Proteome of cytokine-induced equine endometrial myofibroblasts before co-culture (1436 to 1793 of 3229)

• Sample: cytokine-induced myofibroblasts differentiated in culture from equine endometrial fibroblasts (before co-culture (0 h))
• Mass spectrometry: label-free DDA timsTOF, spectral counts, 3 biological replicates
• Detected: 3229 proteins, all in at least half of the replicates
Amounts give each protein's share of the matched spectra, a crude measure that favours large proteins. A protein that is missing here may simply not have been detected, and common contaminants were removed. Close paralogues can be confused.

• DNAJC10 DnaJ homolog subfamily C member 10: 0.018%
• ANP32E Acidic leucine-rich nuclear phosphoprotein 32 family member: 0.018%
• ACTL6A Actin like 6A: 0.017%
• VPS4B Vacuolar protein sorting 4 homolog B: 0.017%
• SEC24A SEC24 homolog A, COPII coat complex component: 0.017%
• YJU2B Methylthioribose-1-phosphate isomerase: 0.017%
• PSMD8 26S proteasome non-ATPase regulatory subunit 8: 0.017%
• A0A9L0SKS8 ATP synthase subunit: 0.017%
• RPL9 Large ribosomal subunit protein uL6: 0.017%
• DCTN4 Dynactin subunit 4: 0.017%
• MT-CO2 Cytochrome c oxidase subunit 2: 0.017%
• RAP2B Ras-related protein Rap-2: 0.017%
• SRSF6 Serine and arginine rich splicing factor 6: 0.017%
• CHP1 Calcineurin B homologous protein 1: 0.017%
• SACM1L Phosphatidylinositol-3-phosphatase SAC1: 0.017%
• IPO4 Importin 4: 0.017%
• GOLGA3 Golgin A3: 0.017%
• NPC1 NPC intracellular cholesterol transporter 1: 0.017%
• CPPED1 Serine/threonine-protein phosphatase CPPED1: 0.017%
• SNRPB2 Small nuclear ribonucleoprotein polypeptide B2: 0.017%
• A0A9L0R1I7 Citrate transport protein: 0.017%
• NCF1 Neutrophil cytosolic factor 1: 0.017%
• VPS26B VPS26 retromer complex component B: 0.017%
• RPL15 Ribosomal protein L15: 0.017%
• CYP2U1 3-hydroxyacyl-CoA dehydrogenase: 0.017%
• RPLP1 Large ribosomal subunit protein P1: 0.017%
• A0A9L0SAI6 AHNAK nucleoprotein 2: 0.017%
• PPA2 inorganic diphosphatase: 0.017%
• FKBP1A peptidylprolyl isomerase: 0.017%
• HDAC1 Histone deacetylase 1: 0.017%
• PACS1 Kinesin light chain: 0.017%
• TOM1L2 Target of myb1 like 2 membrane trafficking protein: 0.017%
• APIP Methylthioribulose-1-phosphate dehydratase: 0.017%
• ANP32A Acidic leucine-rich nuclear phosphoprotein 32 family member: 0.017%
• ARL1 ADP-ribosylation factor-like protein 1: 0.017%
• ZPR1 ZPR1 zinc finger: 0.017%
• PLSCR3 Phospholipid scramblase 3: 0.017%
• SRP19 Signal recognition particle 19 kDa protein: 0.017%
• SLC30A7 Zinc transporter: 0.017%
• BTF3 Transcription factor BTF3: 0.017%
• STX12 Syntaxin 12: 0.017%
• TMSB4 Thymosin beta-4: 0.017%
• NUDT2 Bis(5'-nucleosyl)-tetraphosphatase [asymmetrical]: 0.017%
• A0A9L0S1Q2 Cystatin LXN-type domain-containing protein: 0.017%
• SURF4 Surfeit locus protein 4: 0.017%
• SLC38A2 Sodium-coupled neutral amino acid symporter 2: 0.017%
• BUB3 Mitotic checkpoint protein BUB3: 0.017%
• CPQ Carboxypeptidase Q: 0.017%
• ARMT1 Sugar phosphate phosphatase: 0.017%
• F6Z2I7 Glutathione S-transferase: 0.017%
• GNA11 Guanine nucleotide-binding protein subunit alpha: 0.017%
• CLIC2 Chloride intracellular channel 2: 0.017%
• TOLLIP Toll interacting protein: 0.017%
• FAU Ubiquitin-like domain-containing protein: 0.017%
• PCOLCE Procollagen C-endopeptidase enhancer: 0.017%
• ADA Adenosine deaminase: 0.017%
• TOMM40 Mitochondrial import receptor subunit TOM40 homolog: 0.016%
• PBDC1 Polysaccharide biosynthesis domain containing 1: 0.016%
• CXADR CXADR Ig-like cell adhesion molecule: 0.016%
• GTF2B Transcription initiation factor IIB: 0.016%
• BMP1 Metalloendopeptidase: 0.016%
• DKK3 Dickkopf WNT signaling pathway inhibitor 3: 0.016%
• TBCA Tubulin-specific chaperone A: 0.016%
• RNPS1 RNA-binding protein with serine-rich domain 1: 0.016%
• ERLEC1 Endoplasmic reticulum lectin: 0.016%
• GRPEL1 GrpE protein homolog 1, mitochondrial: 0.016%
• MAP2K3 mitogen-activated protein kinase kinase: 0.016%
• HSPA13 Heat shock 70 kDa protein 13: 0.016%
• CSTF2T Cleavage stimulation factor subunit 2 tau variant: 0.016%
• CBX1 Chromobox 1: 0.016%
• NDUFA12 NADH dehydrogenase [ubiquinone] 1 alpha subcomplex subunit 12: 0.016%
• THYN1 Thymocyte nuclear protein 1: 0.016%
• RPL26 Large ribosomal subunit protein uL24: 0.016%
• MYG1 MYG1 exonuclease: 0.016%
• AHSA1 Activator of HSP90 ATPase activity 1: 0.016%
• PPIL3 Peptidyl-prolyl cis-trans isomerase: 0.016%
• CZIB CXXC motif containing zinc binding protein: 0.016%
• PRPF38B Pre-mRNA processing factor 38B: 0.016%
• POFUT1 GDP-fucose protein O-fucosyltransferase 1: 0.016%
• A0A5F5PU33 Membrane cofactor protein: 0.016%
• RPL35 Large ribosomal subunit protein uL29: 0.016%
• RPS11 Ribosomal protein S11: 0.016%
• TATDN1 Deoxyribonuclease TATDN1: 0.016%
• ARPC1A Actin-related protein 2/3 complex subunit: 0.016%
• LRRC8A Leucine rich repeat containing 8 VRAC subunit A: 0.016%
• STRN3 Striatin 3: 0.016%
• PRMT5 Protein arginine N-methyltransferase 5: 0.016%
• BPNT1 3'(2'),5'-bisphosphate nucleotidase 1: 0.016%
• PUDP Pseudouridine 5'-phosphatase: 0.016%
• PQBP1 Polyglutamine-binding protein 1: 0.016%
• GALM Aldose 1-epimerase: 0.016%
• FAM98B Family with sequence similarity 98 member B: 0.016%
• SNX12 Sorting nexin 12: 0.016%
• SNRNP40 Small nuclear ribonucleoprotein U5 subunit 40: 0.016%
• APMAP Adipocyte plasma membrane-associated protein: 0.016%
• TAF15 TATA-box binding protein associated factor 15: 0.016%
• SEPTIN8 Septin: 0.016%
• F6YQS5 TPD52 like 2: 0.016%
• PARP1 Poly [ADP-ribose] polymerase: 0.016%
• NHLRC3 NHL repeat containing 3: 0.016%
• PDLIM3 PDZ and LIM domain protein 3: 0.016%
• LANCL1 Glutathione S-transferase LANCL1: 0.016%
• FBL Fibrillarin: 0.016%
• NOP58 NOP58 ribonucleoprotein: 0.016%
• DCTN3 Dynactin subunit 3: 0.016%
• JPT1 Jupiter microtubule associated homolog 1: 0.016%
• TSPAN6 Tetraspanin: 0.016%
• MGMT Methylated-DNA--protein-cysteine methyltransferase: 0.016%
• HEXIM1 HEXIM P-TEFb complex subunit 1: 0.016%
• DDX19A RNA helicase: 0.016%
• DCUN1D1 DCN1-like protein: 0.016%
• AIMP2 Aminoacyl tRNA synthase complex-interacting multifunctional protein 2: 0.016%
• CGREF1 Cell growth regulator with EF-hand domain 1: 0.015%
• EIF2A Eukaryotic translation initiation factor 2A: 0.015%
• ABCF1 ATP binding cassette subfamily F member 1: 0.015%
• EIF6 Eukaryotic translation initiation factor 6: 0.015%
• ADPGK ADP dependent glucokinase: 0.015%
• CUL3 Cullin 3: 0.015%
• PTBP3 Polypyrimidine tract binding protein 3: 0.015%
• SCRN2 Secernin-2: 0.015%
• NOSIP Nitric oxide synthase-interacting protein: 0.015%
• MAP2K2 Dual specificity mitogen-activated protein kinase kinase 2: 0.015%
• RBPMS RNA binding protein, mRNA processing factor: 0.015%
• LTA4H Leukotriene A(4) hydrolase: 0.015%
• GNB2 G protein subunit beta 2: 0.015%
• ARF6 ADP-ribosylation factor 6: 0.015%
• LUC7L3 Luc7-like protein: 0.015%
• FAM3C Protein FAM3C: 0.015%
• RBM25 RNA binding motif protein 25: 0.015%
• CPT2 Carnitine O-palmitoyltransferase 2, mitochondrial: 0.015%
• WASHC5 WASH complex subunit 5: 0.015%
• NDUFB7 NADH dehydrogenase [ubiquinone] 1 beta subcomplex subunit 7: 0.015%
• BROX BRO1 domain-containing protein BROX: 0.015%
• RAB21 Ras-related protein Rab-21: 0.015%
• FAM171B Family with sequence similarity 171 member B: 0.015%
• RBX1 Ring-box 1: 0.015%
• AGFG1 ArfGAP with FG repeats 1: 0.015%
• GGH folate gamma-glutamyl hydrolase: 0.015%
• GBE1 1,4-alpha-glucan-branching enzyme: 0.015%
• SYPL1 Synaptophysin like 1: 0.015%
• TYMP Thymidine phosphorylase: 0.015%
• CA2 Carbonic anhydrase: 0.015%
• OCIAD1 OCIA domain-containing protein 1: 0.015%
• ZFPL1 Zinc finger protein-like 1: 0.015%
• COX5B Cytochrome c oxidase subunit 5B, mitochondrial: 0.015%
• MXRA8 Matrix remodeling-associated protein 8: 0.015%
• SUCLG1 Succinate--CoA ligase: 0.015%
• FIP1L1 Pre-mRNA 3'-end-processing factor FIP1: 0.015%
• LOC100049798 Ig-like domain-containing protein: 0.015%
• GOLGA5 Golgin subfamily A member 5: 0.015%
• BIN1 Bridging integrator 1: 0.015%
• IRF2BPL Interferon regulatory factor 2 binding protein like: 0.015%
• SH3GLB1 Endophilin-B1: 0.015%
• TXNDC12 Thioredoxin domain-containing protein 12: 0.015%
• SMARCC2 SWI/SNF related, matrix associated, actin dependent regulator of chromatin subfamily c member 2: 0.015%
• JUNB Transcription factor JunB: 0.015%
• S100A16 Protein S100: 0.015%
• CNBP CCHC-type zinc finger nucleic acid binding protein: 0.015%
• CETN2 Centrin 2: 0.015%
• FKBP5 peptidylprolyl isomerase: 0.015%
• LSP1 Lymphocyte specific protein 1: 0.015%
• UBXN4 UBX domain-containing protein 4: 0.015%
• TRNT1 tRNA nucleotidyl transferase 1: 0.015%
• STAT3 Signal transducer and activator of transcription: 0.015%
• SFRP1 Secreted frizzled-related protein 1: 0.015%
• LAMTOR3 Ragulator complex protein LAMTOR3: 0.015%
• UBA5 Ubiquitin-like modifier-activating enzyme 5: 0.015%
• LRRC40 Leucine rich repeat containing 40: 0.015%
• IARS2 isoleucine--tRNA ligase: 0.015%
• ZC3H15 Zinc finger CCCH domain-containing protein 15: 0.015%
• PRPF40A Pre-mRNA processing factor 40 homolog A: 0.015%
• ALYREF Aly/REF export factor: 0.015%
• SLC2A1 Solute carrier family 2, facilitated glucose transporter member 1: 0.015%
• TSPO Translocator protein: 0.015%
• ATP5F1C ATP synthase subunit gamma: 0.015%
• METAP1 Methionine aminopeptidase: 0.014%
• A0A3Q2GTJ8 RRM domain-containing protein: 0.014%
• NDUFS8 NADH dehydrogenase [ubiquinone] iron-sulfur protein 8, mitochondrial: 0.014%
• MOGS Mannosyl-oligosaccharide glucosidase: 0.014%
• SARNP SAP domain containing ribonucleoprotein: 0.014%
• NDUFV3 NADH:ubiquinone oxidoreductase subunit V3: 0.014%
• PLD3 5'-3' exonuclease PLD3: 0.014%
• EPS15L1 Epidermal growth factor receptor pathway substrate 15 like 1: 0.014%
• SEC61B SEC61 translocon subunit beta: 0.014%
• PPIL1 Peptidyl-prolyl cis-trans isomerase: 0.014%
• BLVRA Biliverdin reductase A: 0.014%
• MAPK3 Mitogen-activated protein kinase: 0.014%
• NIF3L1 NIF3-like protein 1: 0.014%
• NT5DC1 5'-nucleotidase domain containing 1: 0.014%
• BUD31 Protein BUD31 homolog: 0.014%
• RAE1 Rae1 protein homolog: 0.014%
• PPP6C Serine/threonine-protein phosphatase: 0.014%
• SHTN1 Shootin-1: 0.014%
• CLK2 Secretory carrier-associated membrane protein: 0.014%
• SAP18 18 kDa Sin3-associated polypeptide: 0.014%
• PRPS2 Ribose-phosphate pyrophosphokinase 2: 0.014%
• NDRG2 Protein NDRG2: 0.014%
• PPP3R1 Protein phosphatase 3 regulatory subunit B, alpha: 0.014%
• GSTO1 Glutathione S-transferase omega: 0.014%
• GOLM2 Protein GOLM2: 0.014%
• SRP54 Signal recognition particle 54 kDa protein: 0.014%
• HCFC1 Host cell factor C1: 0.014%
• ASPSCR1 ASPSCR1 tether for SLC2A4, UBX domain containing: 0.014%
• ALDH4A1 Multifunctional fusion protein: 0.014%
• ARFGAP1 ADP ribosylation factor GTPase activating protein 1: 0.014%
• GLMP Glycosylated lysosomal membrane protein: 0.014%
• DHRS7 Dehydrogenase/reductase 7: 0.014%
• MPZL1 Myelin protein zero like 1: 0.014%
• NDUFA10 NADH dehydrogenase [ubiquinone] 1 alpha subcomplex subunit 10, mitochondrial: 0.014%
• PDCL3 Phosducin-like protein 3: 0.014%
• XPOT Exportin-T: 0.014%
• IL6ST Interleukin 6 cytokine family signal transducer: 0.014%
• NUP188 Nucleoporin NUP188: 0.014%
• CTBP2 C-terminal binding protein 2: 0.014%
• SERPINC1 Antithrombin-III: 0.014%
• CAV2 Caveolin-2: 0.014%
• NTPCR Nucleoside-triphosphatase, cancer-related: 0.014%
• C11orf68 Chromosome 11 open reading frame 68: 0.014%
• SAMM50 SAMM50 sorting and assembly machinery component: 0.014%
• UFL1 E3 UFM1-protein ligase 1: 0.014%
• ANTXR1 ANTXR cell adhesion molecule 1: 0.014%
• BCAP29 B-cell receptor-associated protein: 0.014%
• SNRNP70 U1 small nuclear ribonucleoprotein 70 kDa: 0.014%
• BICC1 Transcription factor A, mitochondrial: 0.014%
• HEBP2 Heme binding protein 2: 0.014%
• SAT2 Spermidine/spermine N1-acetyltransferase family member 2: 0.014%
• ACTR10 Actin related protein 10: 0.014%
• PPP4R2 Protein phosphatase 4 regulatory subunit 2: 0.014%
• CCDC25 Coiled-coil domain-containing protein 25: 0.014%
• PPAT Amidophosphoribosyltransferase: 0.014%
• OPTN Optineurin: 0.014%
• COMMD5 COMM domain-containing protein 5: 0.014%
• NCKAP1 Nck-associated protein 1: 0.014%
• EGFR Receptor protein-tyrosine kinase: 0.014%
• ANO6 Anoctamin: 0.014%
• FKBP14 peptidylprolyl isomerase: 0.014%
• CISD1 CDGSH iron sulfur domain 1: 0.014%
• GPS1 G protein pathway suppressor 1: 0.014%
• RPL14 Large ribosomal subunit protein eL14: 0.014%
• WASF2 Wiskott-Aldrich syndrome protein family member: 0.014%
• HNRNPH2 Heterogeneous nuclear ribonucleoprotein H2: 0.014%
• CHMP4A Charged multivesicular body protein 4A: 0.014%
• STK38L Serine/threonine kinase 38 like: 0.014%
• RANBP3 RAN binding protein 3: 0.014%
• PTRH2 peptidyl-tRNA hydrolase: 0.014%
• METAP2 Methionine aminopeptidase 2: 0.014%
• GTF2F1 Transcription initiation factor IIF subunit alpha: 0.014%
• DNAJC2 DnaJ homolog subfamily C member 2: 0.014%
• SMARCC1 SWI/SNF related, matrix associated, actin dependent regulator of chromatin subfamily c member 1: 0.014%
• ACOX1 Acyl-coenzyme A oxidase: 0.014%
• GATAD2B GATA zinc finger domain containing 2B: 0.014%
• HPCAL1 Hippocalcin-like protein 1: 0.014%
• RNASET2 Ribonuclease T2: 0.014%
• DDX42 RNA helicase: 0.014%
• A0A9L0RWE3 Copper transport protein ATOX1: 0.014%
• STRN Striatin: 0.014%
• ARMC10 Armadillo repeat containing 10: 0.014%
• CD58 Lymphocyte function-associated antigen 3: 0.014%
• BTF3L4 Transcription factor BTF3: 0.014%
• DEK DEK proto-onco: 0.014%
• WASHC1 WH2 domain-containing protein: 0.014%
• PAPSS2 3'-phosphoadenosine 5'-phosphosulfate synthase 2: 0.014%
• PELP1 Proline, glutamate and leucine rich protein 1: 0.014%
• KPNA4 Importin subunit alpha: 0.014%
• SHMT1 Serine hydroxymethyltransferase: 0.014%
• A0A9L0T0M6 Microtubule associated protein RP/EB family member 3: 0.014%
• RSU1 Ras suppressor protein 1: 0.014%, found in 2 of 3
• MTDH Metadherin: 0.014%
• IGBP1 Immunoglobulin binding protein 1: 0.013%
• RPL31 Large ribosomal subunit protein eL31: 0.013%
• HNMT Histamine N-methyltransferase: 0.013%
• PBXIP1 PBX homeobox interacting protein 1: 0.013%
• FAM162A Protein FAM162A: 0.013%
• POLR1C DNA-directed RNA polymerases I and III subunit RPAC1: 0.013%
• CRYAB Alpha-crystallin B chain: 0.013%
• CASP10 Caspase 10: 0.013%
• EPN2 Epsin 2: 0.013%
• NIFK Nucleolar protein interacting with the FHA domain of MKI67: 0.013%
• RAD23A UV excision repair protein RAD23: 0.013%
• PSPH Phosphoserine phosphatase: 0.013%
• ITPA Inosine triphosphate pyrophosphatase: 0.013%
• RAB1B small monomeric GTPase: 0.013%
• VPS28 Vacuolar protein sorting-associated protein 28 homolog: 0.013%
• EIF1AX Eukaryotic translation initiation factor 4C: 0.013%
• BAK1 BCL2 antagonist/killer 1: 0.013%
• MYADM Myeloid associated differentiation marker: 0.013%
• PFKP ATP-dependent 6-phosphofructokinase: 0.013%
• FIS1 Mitochondrial fission 1 protein: 0.013%
• GNE Glucosamine (UDP-N-acetyl)-2-epimerase/N-acetylmannosamine kinase: 0.013%
• PRKACB cAMP-dependent protein kinase: 0.013%
• LUM Lumican: 0.013%
• DIABLO Direct IAP-binding protein with low pI: 0.013%
• LOC100070567 Ig-like domain-containing protein: 0.013%
• AHCYL1 Adenosylhomocysteinase like 1: 0.013%
• LOC100062369 Enoyl reductase (ER) domain-containing protein: 0.013%
• CIAPIN1 Anamorsin: 0.013%
• GOPC Golgi associated PDZ and coiled-coil motif containing: 0.013%
• RPRD1B Regulation of nuclear pre-mRNA domain-containing protein: 0.013%
• CAP2 Adenylyl cyclase-associated protein: 0.013%
• PRPF31 U4/U6 small nuclear ribonucleoprotein Prp31: 0.013%
• CRELD1 protein disulfide-isomerase: 0.013%
• NFKB1 Nuclear factor NF-kappa-B p105 subunit: 0.013%
• P3H4 Prolyl 3-hydroxylase family member 4 (inactive): 0.013%
• AK1 Adenylate kinase isoenzyme 1: 0.013%
• TPBG Trophoblast glycoprotein: 0.013%
• MATN3 Lysosomal-associated transmembrane protein 4A: 0.013%
• TPP1 Tripeptidyl peptidase 1: 0.013%
• ALDH16A1 Aldehyde dehydrogenase family 16 member A1: 0.013%
• ICAM1 Intercellular adhesion molecule 1: 0.013%
• SSR4 Translocon-associated protein subunit delta: 0.013%
• MOB1B MOB kinase activator 1B: 0.013%
• C7H11orf58 Small acidic protein: 0.013%
• RPS26 40S ribosomal protein S26: 0.013%
• PPP1R14B Protein phosphatase 1 regulatory subunit 14: 0.013%
• GOLIM4 Golgi integral membrane protein 4: 0.013%
• SEL1L SEL1L adaptor subunit of ERAD E3 ubiquitin ligase: 0.013%
• CTNNBL1 Catenin beta like 1: 0.013%
• PRKAA1 Acetyl-CoA carboxylase kinase: 0.013%
• TMX3 protein disulfide-isomerase: 0.013%
• TM9SF2 Transmembrane 9 superfamily member: 0.013%
• NEDD4 E3 ubiquitin-protein ligase: 0.013%
• LSM7 LSM7 homolog, U6 small nuclear RNA and mRNA degradation associated: 0.013%
• ADAM9 ADAM metallopeptidase domain 9: 0.013%
• FABP3 Fatty acid-binding protein, heart: 0.013%
• ECI2 Enoyl-CoA delta isomerase 2: 0.013%
• CSNK2A2 Casein kinase II subunit alpha: 0.013%
• CD47 Leukocyte surface antigen CD47: 0.013%
• CDK5 Cell division protein kinase 5: 0.013%
• SLK non-specific serine/threonine protein kinase: 0.013%
• LSM2 U6 snRNA-associated Sm-like protein LSm2: 0.013%
• CD14 Monocyte differentiation antigen CD14: 0.013%
• TRAPPC3 Trafficking protein particle complex subunit: 0.013%
• DNAJC13 DnaJ heat shock protein family (Hsp40) member C13: 0.013%
• RPL37A Ribosomal protein L37a: 0.013%
• ILVBL 2-hydroxyacyl-CoA lyase 2: 0.013%
• TNPO2 Transportin 2: 0.013%
• GSS Glutathione synthetase: 0.013%
• RRM1 Ribonucleoside-diphosphate reductase: 0.013%
• SUCLA2 Succinate--CoA ligase: 0.013%
• BCL2L13 BCL2 like 13: 0.013%
• SLC49A3 ATP synthase subunit e, mitochondrial: 0.013%
• MVD Diphosphomevalonate decarboxylase: 0.013%
• MOB4 MOB-like protein phocein: 0.013%
• SEC16A Protein transport protein sec16: 0.013%
• MOXD1 Monooxygenase DBH like 1: 0.013%
• RIMOC1 RAB7A interacting MON1-CCZ1 complex subunit 1: 0.013%
• SCYL1 N-terminal kinase-like protein: 0.013%
• TRADD Tumor necrosis factor receptor type 1-associated DEATH domain protein: 0.013%
• ARB2A Family with sequence similarity 172 member A: 0.012%
• MYBBP1A MYB binding protein 1a: 0.012%, found in 2 of 3
• PRRX1 Paired related homeobox 1: 0.012%
• ALDH3A2 Aldehyde dehydrogenase: 0.012%
• PIN4 Peptidyl-prolyl cis-trans isomerase: 0.012%
• PDCD10 Programmed cell death 10: 0.012%
• CHMP4B Charged multivesicular body protein 4B: 0.012%
• ARSB Arylsulfatase B: 0.012%
• RBMS1 RNA binding motif single stranded interacting protein 1: 0.012%
• RBM8A RNA binding motif protein 8A: 0.012%